Title: Danio rerio glyr1 – Cytokine-like nuclear factor N-PAC

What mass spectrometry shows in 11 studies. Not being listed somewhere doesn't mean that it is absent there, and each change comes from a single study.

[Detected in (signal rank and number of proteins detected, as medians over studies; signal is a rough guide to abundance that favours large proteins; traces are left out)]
• retina  #260 of 1300 (1 study)
• brain  #280 of 800 (1 study)
• larva  #1300 of 3700 (2 studies, 710 to 1800)
• embryo  #2000 of 7700 (1 study)
• endothelial cells  #1300 of 2000 (1 study)
• liver  #2200 of 5200 (1 study)
• sperm  #2100 of 4700 (1 study)
• PAC2 cells  #2700 of 6400 (1 study)
• atrium  #3300 of 5300 (1 study)
• larval trunk  #3500 of 5700 (1 study)

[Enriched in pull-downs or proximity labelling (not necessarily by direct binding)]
• BONCAT (DBCO-agarose click) pull-downs from whole zebrafish larvae | AHA-labeled (4 mM, 48 h) vs unlabeled control | 3.4-fold (n=3)